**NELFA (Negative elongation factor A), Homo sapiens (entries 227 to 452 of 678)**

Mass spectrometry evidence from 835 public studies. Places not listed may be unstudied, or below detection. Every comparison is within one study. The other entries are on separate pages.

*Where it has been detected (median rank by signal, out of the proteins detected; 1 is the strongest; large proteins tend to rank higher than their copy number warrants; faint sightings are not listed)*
iPSC-derived neural cells; #2900 of 8300 (1 study)
DU145 cells; #2500 of 6200 (2 studies, 2200 to 2800)
MDA-MB-231 cells; #2400 of 5600 (23 studies, middle half 2100 to 2800)
A549 cells (Homo sapiens with Influenza A virus); #2900 of 8600 (3 studies, 2900 to 4000)
blood neutrophils; #2200 of 4800 (2 studies, 1200 to 3100)
colon organoids; #2700 of 7500 (1 study)
lung adenocarcinoma cells; #2700 of 7100 (2 studies, 1100 to 4300)
COR-L24 cells; #2900 of 8500 (1 study)
PL-21 cells; #2400 of 5700 (1 study)
pluripotent stem cell-derived neurons; #2000 of 4100 (1 study)
GAMG cells; #2700 of 7000 (2 studies, 1800 to 3600)
OECM-1 cells; #2600 of 6700 (1 study)
SK-N-BE(2)-C cells; #2200 of 4700 (1 study)
SK-MEL-28 cells; #3400 of 11000 (1 study)
MEG-01 cells; #2800 of 7300 (2 studies, 2400 to 3100)
DLD-1 cells; #2100 of 4200 (8 studies, middle half 2000 to 2500)
HSB-2 cells; #1900 of 3300 (1 study)
T2 cells; #2200 of 4700 (1 study)
P12-ICHIKAWA cells; #1900 of 3300 (1 study)
peripheral blood leukemia cells; #2500 of 5600 (3 studies, 2000 to 2800)
MM.1S cells; #2500 of 5600 (8 studies, middle half 2100 to 2700)
U2OS cells; #2600 of 6400 (15 studies, middle half 2000 to 3000)
T cells; #2100 of 4000 (5 studies, 1400 to 2400)
A673 cells; #2500 of 5900 (2 studies, 2500 to 2600)
1BR3-hTERT cells; #2800 of 7400 (1 study)
AC16 cells (Homo sapiens with Severe acute respiratory syndrome coronavirus 2); #2200 of 4400 (1 study)
lung; #3300 of 9800 (2 studies, 2300 to 4200)
BE(2)-C cells; #2400 of 5400 (2 studies, 2000 to 2900)
triple-negative breast cancer cells; #1600 of 2300 (1 study)
A-498 cells; #2800 of 7400 (1 study)
AsPC-1 cells; #2400 of 5300 (2 studies, 2000 to 2900)
iPSC-derived myoblasts; #2500 of 5700 (1 study)
OV81.2 cells; #2800 of 7200 (1 study)
NCI-H660 cells; #3200 of 9500 (1 study)
A2780 cells; #2600 of 6100 (4 studies, 1200 to 3300)
LNCaP cells; #2600 of 6100 (6 studies, 1500 to 3900)
fibroblasts (Homo sapiens with human cytomegalovirus); #2700 of 6600 (1 study)
colorectal cancer organoids; #2700 of 6300 (2 studies, 2500 to 2800)
stem cell-derived cerebral organoids; #2500 of 5600 (1 study)
RPMI-8226 cells; #2700 of 6200 (2 studies, 2200 to 3100)
TIG-3 cells; #2800 of 6700 (1 study)
pancreatic duct-like organoids; #2400 of 5200 (2 studies, 1800 to 3000)
cerebral organoids; #2700 of 6500 (6 studies, 2300 to 3200)
HEK293 Flp-In cells; #3100 of 8400 (1 study)
SU.86.86 cells; #3000 of 7900 (1 study)
SW620 cells; #2800 of 6800 (3 studies, 2800 to 3100)
SK-MEL-147 cells; #3000 of 8000 (1 study)
HEK293T cells (Homo sapiens with Severe acute respiratory syndrome coronavirus 2); #2500 of 5200 (1 study)
SKOV3-IP1 cells; #2700 of 6300 (1 study)
foreskin fibroblasts; #2900 of 7200 (1 study)
pancreas; #2700 of 6300 (2 studies, 2600 to 2800)
MOLT-16 cells; #2000 of 3400 (1 study)
induced regulatory T cells; #2000 of 3500 (1 study)
SNU-387 cells; #2700 of 6300 (2 studies, 2100 to 3300)
LS174T cells; #2400 of 4700 (2 studies, 2100 to 2600)
pancreatic cancer cells; #2700 of 6300 (3 studies, 2400 to 3300)
JHOC-5 cells; #2900 of 6900 (2 studies, 2300 to 3400)
SUP-T1 cells; #1900 of 3100 (1 study)
gastric cancer cell lines; #3000 of 7500 (1 study)
brain microvascular endothelial cells; #2800 of 6500 (2 studies, 2000 to 3600)
Caco-2 cells (Homo sapiens with Severe acute respiratory syndrome coronavirus 2); #2500 of 5100 (4 studies, 1300 to 3200)
HGEK-16 gingival keratinocytes (Homo sapiens with Aggregatibacter aphrophilus with Aggregatibacter actinomycetemcomitans); #2000 of 3300 (1 study)
HBEC3-KT cells; #2400 of 4600 (1 study)
OCI-Ly1 cells; #3100 of 7900 (1 study)
activated CD4+ T cells; #2000 of 3400 (1 study)
BT-474 cells; #2700 of 5800 (4 studies, 2200 to 3200)
MIA PaCa-2 cells; #2700 of 6100 (8 studies, middle half 2200 to 3200)
luminal progenitor cells; #2700 of 5800 (1 study)
NCI-H1975 cells; #3100 of 7900 (1 study)
KARPAS-45 cells; #2000 of 3400 (1 study)
TT cells; #3200 of 8100 (1 study)
neuroblastoma cells; #2200 of 3800 (1 study)
mammary xenograft tumor (Homo sapiens with Mus musculus); #3200 of 8100 (1 study)
breast; #2700 of 5900 (1 study)
peripheral blood AML blasts; #2600 of 5500 (1 study)
LOUCY cells; #2100 of 3600 (1 study)
prostate tumor orthograft (Homo sapiens with Mus musculus); #1900 of 3000 (1 study)
SK-OV-3 cells; #2500 of 4800 (3 studies, 2200 to 3400)
293T cells (Homo sapiens with Severe acute respiratory syndrome coronavirus 2); #3100 of 7600 (1 study)
neutrophils; #1900 of 2900 (3 studies, 1600 to 2800)
293T cells; #3100 of 7600 (1 study)
HFFF-TERT fibroblasts (Homo sapiens with Vaccinia virus); #3000 of 6900 (2 studies, 2500 to 3500)
Caki-1 cells; #2100 of 3400 (1 study)
HGEK-16 gingival keratinocytes; #2000 of 3100 (1 study)
Huh7 cells (Homo sapiens with Severe acute respiratory syndrome coronavirus 2); #2800 of 5900 (2 studies, 2300 to 3200)
bone marrow plasma cells; #2500 of 4900 (2 studies, 2200 to 2900)
HFFF-TERT fibroblasts; #3000 of 6900 (2 studies, 2600 to 3400)
SW480 cells; #3000 of 6700 (8 studies, middle half 2100 to 3200)
A431 cells; #3200 of 8000 (2 studies, 2600 to 3900)
BLM cells; #3200 of 7700 (1 study)
kidney tubulointerstitium; #3000 of 6800 (1 study)
AC16 cells; #2900 of 6500 (2 studies, 2500 to 3300)
IGROV1 cells; #2600 of 5200 (1 study)
AML cells; #2800 of 5800 (4 studies, 1900 to 3100)
A549 cells; #3100 of 7300 (18 studies, middle half 2600 to 3400)
fibroblasts (Homo sapiens with Human betaherpesvirus 5); #3000 of 6900 (1 study)
HUVEC-CS cells; #2800 of 5900 (1 study)
HepG2 cells; #3100 of 7000 (16 studies, middle half 2200 to 3400)
SF188 cells; #1900 of 2800 (1 study)
CD8+ CAR-T cells; #2900 of 6400 (1 study)
differentiated neural progenitor cells; #2800 of 5900 (1 study)
MelJuSo cells; #2600 of 5000 (2 studies, 2300 to 2900)
C-28/I2 cells; #2300 of 3800 (1 study)
iPSC-derived podocytes; #2100 of 3400 (1 study)
cancer-associated fibroblasts; #3000 of 6700 (2 studies, 2400 to 3700)
MRC-5 cells; #2200 of 3500 (1 study)
bone marrow mesenchymal stem cells; #3100 of 7100 (1 study)
patient-derived tumoroids; #3000 of 6600 (1 study)
colon mucosa; #2600 of 4900 (1 study)
SUM159PT cells; #2800 of 5600 (5 studies, 2000 to 3800)
HGEK-16 gingival keratinocytes (Homo sapiens with Aggregatibacter aphrophilus); #2100 of 3300 (1 study)
pancreatic stellate cells; #2400 of 4200 (1 study)
THP-1 macrophages; #2800 of 5500 (4 studies, 2000 to 3200)
A549 cells (Homo sapiens with Human adenovirus C serotype 5); #2800 of 5600 (1 study)
NT2-D1 cells; #2600 of 4800 (1 study)
HUVEC; #3200 of 7500 (4 studies, 3100 to 3500)
breast tumor; #2500 of 4600 (5 studies, 390 to 4200)
induced neurons; #3100 of 6700 (4 studies, 2000 to 4400)
HPNE cells; #2600 of 4900 (1 study)
keratinocytes; #2400 of 4100 (2 studies, 2300 to 2500)
SK-MEL-2 cells; #3100 of 6600 (1 study)
HFF-1 cells; #3200 of 7200 (2 studies, 3000 to 3500)
SW48 cells; #2200 of 3400 (1 study)
SeAx cells; #2200 of 3500 (1 study)
exocrine pancreas; #2900 of 5800 (2 studies, 2300 to 3400)
OVCAR-8 cells; #3000 of 6300 (2 studies, 2000 to 4000)
MCF10A cells; #3300 of 7300 (4 studies, 3100 to 3800)
trophoblast stem cells; #2800 of 5200 (2 studies, 2100 to 3500)
CD34+ bone marrow cells; #2500 of 4100 (1 study)
articular chondrocytes; #3300 of 7200 (1 study)
hTERT RPE-1 cells; #3400 of 7800 (2 studies, 2800 to 4100)
pancreatic neuroendocrine neoplasm; #3200 of 7000 (1 study)
mesangial cells; #3200 of 6800 (1 study)
BT-549 cells; #3000 of 5900 (4 studies, 1900 to 4500)
SCC13 cells; #2600 of 4400 (1 study)
ES-2 cells; #2700 of 4800 (1 study)
pheochromocytoma cells; #2300 of 3600 (1 study)
fibroblasts (Homo sapiens with Murine respirovirus); #3300 of 7300 (1 study)
osteoblasts; #3300 of 7100 (1 study)
pericytes (Homo sapiens with Severe acute respiratory syndrome coronavirus 2); #3200 of 6500 (1 study)
prostate cancer cells; #3600 of 8400 (2 studies, 2900 to 4200)
SW1463 cells; #3600 of 8600 (1 study)
KM12SM cells; #3200 of 6700 (1 study)
LS1034 cells; #3500 of 7900 (1 study)
intermediate monocytes; #2500 of 4100 (1 study)
colorectal adenoma; #2800 of 5200 (2 studies, 2400 to 3300)
BT40 cells; #2700 of 4600 (1 study)
OE33 cells; #2900 of 5500 (1 study)
microglia; #3400 of 7200 (1 study)
AML blasts; #3000 of 5800 (2 studies, 2500 to 3600)
A431/CCKBR cells; #2400 of 3500 (1 study)
C3A cells; #2300 of 3400 (1 study)
mesenchymal stem cells; #3300 of 6900 (2 studies, 2700 to 3900)
brain endothelial cells; #3700 of 8500 (1 study)
SaOS-2 cells; #3300 of 7000 (1 study)
kidney endothelial cells; #3700 of 8500 (1 study)
Panc-1 cells; #3200 of 6600 (5 studies, 2600 to 3800)
Huh7 xenograft tumor (Homo sapiens with Mus musculus); #2700 of 4400 (1 study)
MDA-MB-468 cells; #3800 of 8800 (2 studies, 3400 to 4200)
glioblastoma stem cells; #2400 of 3400 (1 study)
iPSC-derived midbrain progenitor cells; #3300 of 6700 (1 study)
skin; #2800 of 5000 (2 studies, 2500 to 3200)
dermal microvascular endothelial cells; #3300 of 6700 (2 studies, 3200 to 3400)
pancreatic islets; #2900 of 5200 (2 studies, 2000 to 3800)
HFF-1 cells (Homo sapiens with Human betaherpesvirus 5); #2900 of 5100 (1 study)
retinal pigment epithelium; #3400 of 7100 (1 study)
aortic endothelial cells; #3800 of 8600 (1 study)
iPSC-derived midbrain dopaminergic neurons; #3400 of 6800 (2 studies, 2900 to 3800)
OKF6/TERT1 cells; #2600 of 4100 (1 study)
A549-ACE2 cells (Homo sapiens with Severe acute respiratory syndrome coronavirus 2); #3100 of 5700 (3 studies, 2200 to 3400)
enteroids; #3300 of 6300 (1 study)
granulosa cells; #3100 of 5700 (1 study)
low-grade serous ovarian carcinoma cell lines; #3000 of 5500 (1 study)
fibroblasts; #3400 of 6800 (5 studies, 2500 to 4900)
pluripotent stem cells; #3100 of 5600 (1 study)
adrenal gland; #3400 of 6900 (2 studies, 3100 to 3800)
CaOV3 cells; #2900 of 5000 (1 study)
pericytes (Homo sapiens with Human immunodeficiency virus 1 with Severe acute respiratory syndrome coronavirus 2); #3300 of 6500 (1 study)
colorectal tumor; #4200 of 10000 (1 study)
iPSC-derived retinal pigment epithelium; #3600 of 7600 (1 study)
liver; #3600 of 7500 (2 studies, 3500 to 3700)
iPSC-derived astrocytes; #3400 of 6800 (4 studies, 2400 to 3800)
H4 cells; #3000 of 5100 (1 study)
iPSC-derived endothelial cells; #3400 of 6700 (1 study)
ChiPS4 cells; #2600 of 3900 (1 study)
KM12C cells; #3400 of 6800 (1 study)
bladder cancer cell lines; #2900 of 4900 (1 study)
AMO-1 cells; #3100 of 5300 (1 study)
glioblastoma cells; #3600 of 7200 (3 studies, 1900 to 4200)
OCI-AML3 cells; #2800 of 4300 (3 studies, 2300 to 2800)
jejunal enteroids; #3500 of 6700 (1 study)
brain organoids (Homo sapiens with Oropouche virus); #3100 of 5200 (1 study)
colon; #3200 of 5600 (2 studies, 2500 to 3900)
NIH:OVCAR-3 cells; #3000 of 4900 (1 study)
U251 cells; #3500 of 6600 (2 studies, 3300 to 3700)
jejunal mucosa; #3400 of 6400 (1 study)
lung endothelial cells; #4000 of 8500 (1 study)
A549 cells (Homo sapiens with Influenza B virus); #3100 of 5300 (1 study)
A549-ACE2 cells; #3200 of 5700 (3 studies, 2300 to 3400)
cultured adipocytes; #3300 of 6000 (1 study)
esophagus; #3300 of 5800 (3 studies, 2400 to 3900)
iPSC-derived cardiomyocytes; #3400 of 6200 (3 studies, 2200 to 3500)
patient-derived glioblastoma cells; #2800 of 4100 (1 study)
brain; #3200 of 5500 (2 studies, 2200 to 4200)
GP2d cells; #3400 of 6200 (1 study)
liver metastasis; #3700 of 7000 (1 study)
transplanted colon organoids; #3000 of 4700 (1 study)
LPS141 cells; #3600 of 6600 (1 study)
Ewing sarcoma cells; #3800 of 7300 (1 study)
N/TERT keratinocytes; #3000 of 4700 (1 study)
SK-N-SH cells (Homo sapiens with Severe acute respiratory syndrome coronavirus 2); #3000 of 4600 (1 study)
AGS cells; #3200 of 5300 (3 studies, 3100 to 3200)
IMR-90 cells; #3800 of 7500 (1 study)
endothelial colony forming cells; #4000 of 8300 (1 study)
liver endothelial cells; #4100 of 8400 (1 study)
MUTZ-3 cells; #2900 of 4200 (1 study)
iPSC-derived macrophages; #3800 of 7200 (2 studies, 3300 to 4200)
oral squamous cell carcinoma; #3000 of 4600 (1 study)
KURAMOCHI cells; #3200 of 5100 (1 study)
skin organoid epidermis; #3700 of 7100 (1 study)
A549-ACE2 cells (Homo sapiens with Severe acute respiratory syndrome-related coronavirus); #3400 of 5700 (1 study)
prostate cancer organoids; #3800 of 7100 (1 study)
RPE1 cells; #3000 of 4600 (3 studies, 2000 to 3100)
acute myeloid leukemia cells; #2900 of 4300 (1 study)
NCI-H2030 cells; #3500 of 6200 (1 study)
dermal fibroblasts; #3500 of 6200 (4 studies, 2500 to 4100)